# CELE_T21H3.1 – Fungal lipase-type domain-containing protein in Caenorhabditis elegans [H2KZV5]

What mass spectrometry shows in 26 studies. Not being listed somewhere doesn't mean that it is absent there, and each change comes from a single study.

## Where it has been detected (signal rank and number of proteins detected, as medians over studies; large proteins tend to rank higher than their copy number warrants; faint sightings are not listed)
intestine | #380 of 2100 (1 study)
larva | #700 of 3300 (1 study)
whole body | #930 of 4900 (6 studies, 280 to 1100)
whole animal | #980 of 4700 (4 studies, 650 to 1100)
young adult | #1000 of 5200 (2 studies, 480 to 1600)
whole organism | #1100 of 4100 (6 studies, 620 to 2000)
L4 larva | #710 of 1700 (1 study)
germline | #490 of 720 (1 study)
whole worm | #830 of 1400 (1 study)
adult worm | #1100 of 2100 (1 study)
gonad | #1400 of 2500 (1 study)

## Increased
adult day 10 vs adult day 1, in single whole adult Caenorhabditis elegans worms: 2.4x (n=10)
adult day 10 vs adult day 5, in single whole adult Caenorhabditis elegans worms: 1.5x (n=10)
UV-B (60 mJ/cm2, 6 h) vs mock treatment, in whole L1 larvae of Caenorhabditis elegans (wild type N2): 2.2x (n=5)
UV-B (60 mJ/cm2, 6 h) vs mock treatment, in whole L1 larvae of Caenorhabditis elegans lin-52(n771) mutants: 2x (n=5)
L3 larvae (exiting dauer) vs dauer larvae, in whole daf-2(e1370) mutant Caenorhabditis elegans larvae: 27x (n=3)
day 6 vs day 0, wild type, in insoluble protein aggregates from Caenorhabditis elegans: 2.3x (n=3)
day 5 vs day 1 of adulthood, wild type, in whole adult C. elegans worms: 2.4x (n=4)
tif-1A RNAi vs control RNAi at adult day 12, in whole adult Caenorhabditis elegans worms fed E. coli HT115: 2.6x (n=5)
vhl-1(ok161) mutant vs wild type, in young adult Caenorhabditis elegans worms: 4.7x (n=3)
D76N β2-microglobulin expression vs control strain, in whole day-5 adult Caenorhabditis elegans (smg-1 background strain PD8120) grown at 25°C: 2x (n=3)
cisplatin (300 ug/ml, 6 h) vs untreated, in 1-day-old adult Caenorhabditis elegans wild-type worms: 1.4x (n=4)

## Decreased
mobility class C vs mobility class B, in single whole aged Caenorhabditis elegans worms: 1.6x (n=10)
tent-5(tm3504) mutant vs wild type, in whole L4 larvae of Caenorhabditis elegans: 1.9x (n=8)
day 15 vs day 1 of adulthood, wild type, in whole adult C. elegans worms: 1.6x (n=4)
ncl-1 RNAi vs control RNAi at adult day 2, in whole adult Caenorhabditis elegans worms fed E. coli HT115: 2.3x (n=5)
ncl-1 RNAi vs control RNAi at adult day 6, in whole adult Caenorhabditis elegans worms fed E. coli HT115: 1.7x (n=5)
adult day 12 vs adult day 2, both control RNAi, in whole adult Caenorhabditis elegans worms fed E. coli HT115: 1.8x (n=5)
200 µg/mL silica nanoparticles vs water mock control, in whole 4-day-old adult Caenorhabditis elegans EG1285 unc-47p::GFP GABAergic reporter worms: 2.3x (n=6)

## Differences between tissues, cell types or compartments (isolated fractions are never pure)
gonad vs intestine, single-worm tissue, in Caenorhabditis elegans: 13x lower (n=6)
gonad vs intestine, tissue pooled from five worms, in Caenorhabditis elegans: 5.6x lower (n=4)
gonad vs intestine, in Caenorhabditis elegans: 5.2x lower (n=3)